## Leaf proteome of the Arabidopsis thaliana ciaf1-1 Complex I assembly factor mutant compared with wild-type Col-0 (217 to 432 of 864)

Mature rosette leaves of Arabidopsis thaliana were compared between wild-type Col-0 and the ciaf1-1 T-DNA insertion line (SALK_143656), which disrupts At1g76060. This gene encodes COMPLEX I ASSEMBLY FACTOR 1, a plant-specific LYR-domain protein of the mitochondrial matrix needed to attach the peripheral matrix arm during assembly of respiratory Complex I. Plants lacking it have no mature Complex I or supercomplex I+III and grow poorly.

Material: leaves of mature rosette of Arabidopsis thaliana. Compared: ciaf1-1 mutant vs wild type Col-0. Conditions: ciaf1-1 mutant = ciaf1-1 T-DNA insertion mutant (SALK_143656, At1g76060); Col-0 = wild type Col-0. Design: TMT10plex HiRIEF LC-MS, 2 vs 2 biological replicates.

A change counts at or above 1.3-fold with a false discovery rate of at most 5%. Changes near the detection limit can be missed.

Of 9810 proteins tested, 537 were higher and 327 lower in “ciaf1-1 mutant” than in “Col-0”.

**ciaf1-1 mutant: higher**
Gene name,Protein id,Protein name,Fold,Replicates agreeing
B''EPSILON,Q84JI6,Probable serine/threonine protein phosphatase 2A regulatory subunit B''epsilon,1.7×,2/2
AT5G54100.1,AT5G54100.1,SPFH/Band 7/PHB domain-containing membrane-associated protein family,1.7×,2/2
At1g62120,AT1G62120,Mitochondrial transcription termination factor family protein,1.7×,2/2
CRK15,Q8W4G6,Cysteine-rich receptor-like protein kinase 15,1.7×,2/2
At3g19440,Q9LT72,"RNA pseudouridine synthase 4, mitochondrial",1.7×,2/2
ALAAT2,Q9LDV4,"Alanine aminotransferase 2, mitochondrial",1.7×,2/2
At1g55040,AT1G55040,zinc finger (Ran-binding) family protein,1.7×,2/2
NMAT2,Q9FJR9,"Nuclear intron maturase 2, mitochondrial",1.7×,2/2
PME17,O22149,Probable pectinesterase/pectinesterase inhibitor 17,1.7×,2/2
At3g04130,Q9M8W9,"Pentatricopeptide repeat-containing protein At3g04130, mitochondrial",1.7×,2/2
At1g64880,AT1G64880,Ribosomal protein S5 family protein,1.7×,2/2
SR30,Q9XFR5,Serine/arginine-rich splicing factor SR30,1.7×,2/2
RPP2C,Q9LH85,Large ribosomal subunit protein P2x,1.7×,2/2
PME12,O48711,Probable pectinesterase/pectinesterase inhibitor 12,1.7×,2/2
GSTF6,P42760,Glutathione S-transferase F6,1.7×,2/2
AT3G54150.1,AT3G54150.1,S-adenosyl-L-methionine-dependent methyltransferases superfamily protein,1.6×,2/2
At1g30170,AT1G30170,(thale cress) hypothetical protein,1.6×,2/2
RABH1C,Q9SMR4,Ras-related protein RABH1c,1.6×,2/2
UGT73C3,Q9ZQ96,UDP-glycosyltransferase 73C3,1.6×,2/2
CLPB4,Q8VYJ7,"Chaperone protein ClpB4, mitochondrial",1.6×,2/2
At3g61520,Q9M316,"Pentatricopeptide repeat-containing protein At3g61520, mitochondrial",1.6×,2/2
At2g32030,AT2G32030,Acyl-CoA N-acyltransferases (NAT) superfamily protein,1.6×,2/2
At3g58150,AT3G58150,Optic atrophy 3 protein (OPA3),1.6×,2/2
At1g69210,AT1G69210,(thale cress) hypothetical protein,1.6×,2/2
CRK37,Q9XEC7,Cysteine-rich receptor-like protein kinase 37,1.6×,2/2
AT5G09840.1,AT5G09840.1,Putative endonuclease or glycosyl hydrolase,1.6×,2/2
NUDT6,Q9SJC4,Nudix hydrolase 6,1.6×,2/2
UGE5,Q9SN58,UDP-glucose 4-epimerase 5,1.6×,2/2
LRK10L-1.4,F4HQ17,LEAF RUST 10 DISEASE-RESISTANCE LOCUS RECEPTOR-LIKE PROTEIN KINASE-like 1.4,1.6×,2/2
HSP90-1,P27323,Heat shock protein 90-1,1.6×,2/2
SARD4,Q9FLY0,Protein SAR DEFICIENT 4,1.6×,2/2
At1g48200,AT1G48200,At1g48200,1.6×,2/2
At3g18760,AT3G18760,Translation elongation factor EF1B/ribosomal protein S6 family protein,1.6×,2/2
SOT12,P52839,Cytosolic sulfotransferase 12,1.6×,2/2
PMAT1,Q940Z5,Phenolic glucoside malonyltransferase 1,1.6×,2/2
MEFG2,F4IW10,"Elongation factor G-2, mitochondrial",1.6×,2/2
IF3-1,Q6NLP2,"Translation initiation factor IF3-1, mitochondrial",1.6×,2/2
At3g13150,Q9LK58,Pentatricopeptide repeat-containing protein At3g13150,1.6×,2/2
GFA2,Q8GWW8,"Chaperone protein dnaJ GFA2, mitochondrial",1.6×,2/2
At2g19490,Q9ZUP2,"DNA repair protein recA homolog 3, mitochondrial",1.6×,2/2
AT5G58210.1,AT5G58210.1,hydroxyproline-rich glycoprotein family protein,1.6×,2/2
At1g06200,AT1G06200,Peptidase S24/S26A/S26B/S26C family protein,1.6×,2/2
At1g56120,AT1G56120,Leucine-rich repeat transmembrane protein kinase,1.6×,2/2
GRP23,Q9SY69,Pentatricopeptide repeat-containing protein At1g10270,1.6×,2/2
CPK29,Q8RWL2,Calcium-dependent protein kinase 29,1.6×,2/2
At3g20100,AT3G20100,cytochrome P450%2C family 705%2C subfamily A%2C polypeptide 19,1.6×,2/2
TRX5,Q39241,Thioredoxin H5,1.6×,2/2
BAD1,Q8GYH5,Ankyrin repeat-containing protein BDA1,1.6×,2/2
At5g17760,Q9FN75,AAA-ATPase At5g17760,1.6×,2/2
DDB2,Q6NQ88,Protein DAMAGED DNA-BINDING 2,1.6×,2/2
RLP19,Q9ZUK3,Receptor-like protein 19,1.6×,2/2
At1g52620,Q9SSR4,Pentatricopeptide repeat-containing protein At1g52620,1.6×,2/2
At1g08050,AT1G08050,Zinc finger (C3HC4-type RING finger) family protein,1.6×,2/2
At5g18470,AT5G18470,Curculin-like (mannose-binding) lectin family protein,1.6×,2/2
FTSH10,Q8VZI8,"ATP-dependent zinc metalloprotease FTSH 10, mitochondrial",1.6×,2/2
At5g54710,AT5G54710,Ankyrin repeat family protein,1.6×,2/2
At1g64600,AT1G64600,copper ion binding / methyltransferase,1.6×,2/2
GLN1-1,Q56WN1,Glutamine synthetase cytosolic isozyme 1-1,1.6×,2/2
FLOT1,Q501E6,Flotillin-like protein 1,1.6×,2/2
STP13,Q94AZ2,Sugar transport protein 13,1.6×,2/2
FAMT,Q9FYC4,Farnesoic acid carboxyl-O-methyltransferase,1.6×,2/2
At5g10740,Q8LAY8,Probable protein phosphatase 2C 69,1.6×,2/2
At1g06620,Q84MB3,1-aminocyclopropane-1-carboxylate oxidase homolog 1,1.6×,2/2
HSFA4A,O49403,Heat stress transcription factor A-4a,1.6×,2/2
FOX1,Q9FZC4,Berberine bridge enzyme-like 3,1.6×,2/2
UGT87A2,O64733,UDP-glycosyltransferase 87A2,1.6×,2/2
At3g18580,AT3G18580,Nucleic acid-binding%2C OB-fold-like protein,1.6×,2/2
At2g44020,AT2G44020,Mitochondrial transcription termination factor family protein,1.6×,2/2
NPR1,P93002,Regulatory protein NPR1,1.6×,2/2
At4g01570,Q8VZE4,Pentatricopeptide repeat-containing protein At4g01570,1.6×,2/2
FKBP65,Q9FJL3,Peptidyl-prolyl cis-trans isomerase FKBP65,1.5×,2/2
At2g37510,AT2G37510,RNA-binding (RRM/RBD/RNP motifs) family protein,1.5×,2/2
At1g20300,Q9LN22,"Pentatricopeptide repeat-containing protein At1g20300, mitochondrial",1.5×,2/2
At3g14580,Q9LUD6,"Pentatricopeptide repeat-containing protein At3g14580, mitochondrial",1.5×,2/2
NHL10,Q9SJ52,NDR1/HIN1-like protein 10,1.5×,2/2
At2g18193,Q8GW96,AAA-ATPase At2g18193,1.5×,2/2
RPL21M,Q8L9A0,Large ribosomal subunit protein bL21m,1.5×,2/2
RLP37,Q9LS80,Receptor-like protein 37,1.5×,2/2
At3g12390,Q9LHG9,Nascent polypeptide-associated complex subunit alpha-like protein 1,1.5×,2/2
At1g33030,AT1G33030,O-methyltransferase family protein,1.5×,2/2
At2g17670,Q84J71,Pentatricopeptide repeat-containing protein At2g17670,1.5×,2/2
PDIL1-2,Q9SRG3,Protein disulfide isomerase-like 1-2,1.5×,2/2
SIN2,Q8L607,"Short integuments 2, mitochondrial",1.5×,2/2
CBF5,Q9LD90,H/ACA ribonucleoprotein complex subunit 4,1.5×,2/2
At5g23930,AT5G23930,Mitochondrial transcription termination factor family protein,1.5×,2/2
At1g43910,Q9LP11,AAA-ATPase At1g43910,1.5×,2/2
EDS1B,Q9SU71,Protein EDS1B,1.5×,2/2
At2g02880,AT2G02880,mucin-like protein,1.5×,2/2
CYSTM8,Q8W472,Protein CYSTEINE-RICH TRANSMEMBRANE MODULE 8,1.5×,2/2
At5g22840,AT5G22840,Protein kinase superfamily protein,1.5×,2/2
RZ1B,O22703,Glycine-rich RNA-binding protein RZ1B,1.5×,2/2
At5g46100,Q9FNL2,Pentatricopeptide repeat-containing protein At5g46100,1.5×,2/2
BGLU25,O82772,Probable inactive beta-glucosidase 25,1.5×,2/2
MDAR3,Q9SR59,Monodehydroascorbate reductase 3,1.5×,2/2
CLAMT,O23234,Carlactonoate CLA methyltransferase,1.5×,2/2
At1g15480,Q9XI21,"Pentatricopeptide repeat-containing protein At1g15480, mitochondrial",1.5×,2/2
At4g36680,Q9M065,Small ribosomal subunit protein mL103 (rPPR7),1.5×,2/2
At5g16930,AT5G16930,AAA-type ATPase family protein,1.5×,2/2
At1g27470,AT1G27470,transducin family protein / WD-40 repeat family protein,1.5×,2/2
At1g32260,AT1G32260,envelope glycoprotein,1.5×,2/2
At1g15810,AT1G15810,S15/NS1%2C RNA-binding protein,1.5×,2/2
AT1G72040.1,AT1G72040.1,P-loop containing nucleoside triphosphate hydrolases superfamily protein,1.5×,2/2
AT3G46950.1,AT3G46950.1,Mitochondrial transcription termination factor family protein,1.5×,2/2
UGT74F2,O22822,UDP-glycosyltransferase 74F2,1.5×,2/2
TOL4,Q6NQK0,TOM1-like protein 4,1.5×,2/2
CRK14,Q8H199,Cysteine-rich receptor-like protein kinase 14,1.5×,2/2
At2g15630,Q9ZQF1,"Pentatricopeptide repeat-containing protein At2g15630, mitochondrial",1.5×,2/2
At3g03060,AT3G03060,P-loop containing nucleoside triphosphate hydrolases superfamily protein,1.5×,2/2

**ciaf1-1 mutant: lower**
Symbol,Protein id,Protein name,Fold,Replicates agreeing
ACBP6,P57752,Acyl-CoA-binding domain-containing protein 6,1.4×,2/2
ABCB19,Q9LJX0,ABC transporter B family member 19,1.4×,2/2
AT5G37360.1,AT5G37360.1,LOW protein: ammonium transporter 1-like protein,1.4×,2/2
At3g08840,AT3G08840,D-alanine-D-alanine ligase family,1.4×,2/2
UGT76C5,Q9FI97,UDP-glycosyltransferase 76C5,1.4×,2/2
At1g19940,Q9FXI9,Endoglucanase 2,1.4×,2/2
DEGP8,Q9LU10,"Protease Do-like 8, chloroplastic",1.4×,2/2
AVT6D,Q0WQJ3,Amino acid transporter AVT6D,1.4×,2/2
PATL2,Q56ZI2,Patellin-2,1.4×,2/2
MLP28,Q9SSK9,MLP-like protein 28,1.4×,2/2
VHA-G1,O82628,V-type proton ATPase subunit G1,1.4×,2/2
At1g54790,Q3ECP6,GDSL esterase/lipase At1g54790,1.4×,2/2
At5g56140,Q9FKT4,KH domain-containing protein At5g56140,1.4×,2/2
LHCA4,P27521,"Chlorophyll a-b binding protein 4, chloroplastic",1.4×,2/2
CCaP2,O65370,Cytosolic calcium-binding protein 2,1.4×,2/2
XTH4,Q39099,Xyloglucan endotransglucosylase/hydrolase protein 4,1.4×,2/2
HY2,Q9SR43,"Phytochromobilin:ferredoxin oxidoreductase, chloroplastic",1.4×,2/2
AT4G16060.1,AT4G16060.1,hypothetical protein,1.4×,2/2
At3g02730,Q9XFH8,"Thioredoxin F1, chloroplastic",1.4×,2/2
AT1G54730.10,AT1G54730.10,Major facilitator superfamily protein,1.4×,2/2
At2g27385,AT2G27385,Pollen Ole e 1 allergen and extensin family protein,1.4×,2/2
TBL2,Q8VYR3,Protein trichome birefringence-like 2,1.4×,2/2
ACP2,P25701,"Acyl carrier protein 2, chloroplastic",1.4×,2/2
PGIP2,Q9M5J8,Polygalacturonase inhibitor 2,1.4×,2/2
OHP1,O81208,"Light-harvesting complex-like protein OHP1, chloroplastic",1.4×,2/2
LHCA3,Q9SY97,"Photosystem I chlorophyll a/b-binding protein 3-1, chloroplastic",1.4×,2/2
CCR4-3,Q9LS39,Carbon catabolite repressor protein 4 homolog 3,1.4×,2/2
CCaP1,Q9SXE9,Cytosolic calcium-binding protein 1,1.4×,2/2
LSMT-L,Q9XI84,"[Fructose-bisphosphate aldolase]-lysine N-methyltransferase, chloroplastic",1.4×,2/2
LPA2,F4KDA6,Protein LPA2,1.4×,2/2
AT4G10060.1,AT4G10060.1,Beta-glucosidase%2C GBA2 type family protein,1.4×,2/2
SKL1,Q9LW20,"Probable inactive shikimate kinase like 1, chloroplastic",1.4×,2/2
GSTU13,Q9FUS6,Glutathione S-transferase U13,1.4×,2/2
ABCG22,Q93YS4,ABC transporter G family member 22,1.4×,2/2
At3g51510,AT3G51510,transmembrane protein,1.4×,2/2
PMAT2,Q9LRQ8,Phenolic glucoside malonyltransferase 2,1.4×,2/2
OSCA3.1,Q9C8G5,Hyperosmolality-gated Ca2+ permeable channel 3.1,1.4×,2/2
At4g37300,AT4G37300,maternal effect embryo arrest 59,1.4×,2/2
CXXS1,Q8LDI5,Thioredoxin-like protein CXXS1,1.4×,2/2
COR15B,Q9SIN5,"Protein COLD-REGULATED 15B, chloroplastic",1.4×,2/2
PNSL4,Q9SCY3,"Photosynthetic NDH subunit of lumenal location 4, chloroplastic",1.4×,2/2
ndhI,P56755,"NAD(P)H-quinone oxidoreductase subunit I, chloroplastic",1.4×,2/2
SULTR2;2,P92946,Sulfate transporter 2.2,1.4×,2/2
STIC2,O82230,"Nucleoid-associated protein At2g24020, chloroplastic",1.4×,2/2
LHCA2,Q9SYW8,"Photosystem I chlorophyll a/b-binding protein 2, chloroplastic",1.4×,2/2
At4g13150,AT4G13150,transmembrane protein,1.4×,2/2
At3g27050,AT3G27050,plant/protein,1.4×,2/2
IF3-4,Q94B52,"Translation initiation factor IF3-4, chloroplastic",1.4×,2/2
At3g04890,AT3G04890,adenine phosphoribosyltransferase-like protein%2C putative (DUF2358),1.4×,2/2
FKBP12,Q8LGG0,Peptidyl-prolyl cis-trans isomerase FKBP12,1.4×,2/2
At1g57770,AT1G57770,FAD/NAD(P)-binding oxidoreductase family protein,1.4×,2/2
FKBP16-3,O22870,"Peptidyl-prolyl cis-trans isomerase FKBP16-3, chloroplastic",1.4×,2/2
LPA3,Q8H0W0,Protein LPA3,1.4×,2/2
DHAR1,Q9FWR4,"Glutathione S-transferase DHAR1, mitochondrial",1.4×,2/2
LIP4,Q9FXB6,GDSL esterase/lipase LIP-4,1.4×,2/2
XDH2,F4JLI5,Xanthine dehydrogenase 2,1.4×,2/2
At1g13820,AT1G13820,alpha/beta-Hydrolases superfamily protein,1.4×,2/2
ndhO,Q9S829,"NAD(P)H-quinone oxidoreductase subunit O, chloroplastic",1.4×,2/2
At5g17670,AT5G17670,alpha/beta-Hydrolases superfamily protein,1.4×,2/2
GALS1,O22807,"Galactan beta-1,4-galactosyltransferase GALS1",1.4×,2/2
NMT2,Q944H0,Phosphoethanolamine N-methyltransferase 2,1.4×,2/2
AT3G63160.1,AT3G63160.1,outer envelope membrane protein,1.4×,2/2
At2g30695,AT2G30695,bacterial trigger factor,1.4×,2/2
At3g50560,AT3G50560,NAD(P)-binding Rossmann-fold superfamily protein,1.4×,2/2
NPF6.3,Q05085,Protein NRT1/ PTR FAMILY 6.3,1.4×,2/2
PLAT2,Q9SIE7,PLAT domain-containing protein 2,1.4×,2/2
ALN,Q94AP0,Allantoinase,1.4×,2/2
TSA1,F4ICX9,TSK-associating protein 1,1.4×,2/2
XTH9,Q8LDW9,Xyloglucan endotransglucosylase/hydrolase protein 9,1.4×,2/2
MSRB6,Q8GWF4,Peptide methionine sulfoxide reductase B6,1.4×,2/2
At2g10940,AT2G10940,Bifunctional inhibitor/lipid-transfer protein/seed storage 2S albumin superfamily protein,1.4×,2/2
At4g27700,Q94A65,"Rhodanese-like domain-containing protein 14, chloroplastic",1.4×,2/2
At4g12980,Q9SV71,Cytochrome b561 and DOMON domain-containing protein At4g12980,1.4×,2/2
At3g57320,AT3G57320,threonine-tRNA ligase 2,1.4×,2/2
At3g01690,AT3G01690,alpha/beta-Hydrolases superfamily protein,1.4×,2/2
At1g52510,AT1G52510,alpha/beta-Hydrolases superfamily protein,1.4×,2/2
At3g28070,Q8VYZ7,WAT1-related protein At3g28070,1.4×,2/2
At2g32640,AT2G32640,Lycopene beta/epsilon cyclase protein,1.4×,2/2
XTH32,Q9SJL9,Probable xyloglucan endotransglucosylase/hydrolase protein 32,1.4×,2/2
At2g34300,Q0WT31,Probable methyltransferase PMT25,1.4×,2/2
CALS7,Q9SHJ3,Callose synthase 7,1.4×,2/2
NMT3,Q9C6B9,Phosphoethanolamine N-methyltransferase 3,1.4×,2/2
At1g56220,Q8LD26,Dormancy-associated protein homolog 3,1.4×,2/2
PER42,Q9SB81,Peroxidase 42,1.4×,2/2
TUBB8,P29516,Tubulin beta-8 chain,1.4×,2/2
At3g05190,Q8W0Z7,Branched-chain-amino-acid aminotransferase-like protein 1,1.4×,2/2
At1g11410,Q9LPZ3,G-type lectin S-receptor-like serine/threonine-protein kinase At1g11410,1.4×,2/2
CuAOalpha2,F4IAX0,"Amine oxidase [copper-containing] alpha 2, peroxisomal",1.4×,2/2
PIP2-7,P93004,Aquaporin PIP2-7,1.4×,2/2
At4g29270,AT4G29270,HAD superfamily%2C subfamily IIIB acid phosphatase,1.4×,2/2
At4g13720,Q8L968,Inosine triphosphate pyrophosphatase,1.4×,2/2
At4g12830,AT4G12830,alpha/beta-Hydrolases superfamily protein,1.4×,2/2
LHCA1,Q01667,"Chlorophyll a-b binding protein 6, chloroplastic",1.4×,2/2
OHP2,Q9FEC1,"Light-harvesting complex-like protein OHP2, chloroplastic",1.4×,2/2
RWA2,Q0WW17,Protein REDUCED WALL ACETYLATION 2,1.3×,2/2
At5g64380,AT5G64380,Inositol monophosphatase family protein,1.3×,2/2
MP3,Q9SK39,Probable steroid-binding protein 3,1.3×,2/2
At4g25290,AT4G25290,DNA photolyase,1.3×,2/2
YSL6,Q6R3K6,Probable metal-nicotianamine transporter YSL6,1.3×,2/2
PSAO,Q949Q5,Photosystem I subunit O,1.3×,2/2
At1g75680,Q8LCP6,Endoglucanase 10,1.3×,2/2
At3g15360,Q9SEU6,"Thioredoxin M4, chloroplastic",1.3×,2/2
At2g03420,AT2G03420,Uncharacterized protein At2g03420,1.3×,2/2
PME1,Q43867,Pectinesterase 1,1.3×,2/2
PIP2-8,Q9ZVX8,Probable aquaporin PIP2-8,1.3×,2/2
SUS6,Q9FX32,Sucrose synthase 6,1.3×,2/2
GAE2,Q9LPC1,UDP-glucuronate 4-epimerase 2,1.3×,2/2
At3g20680,AT3G20680,plant/protein (DUF1995),1.3×,2/2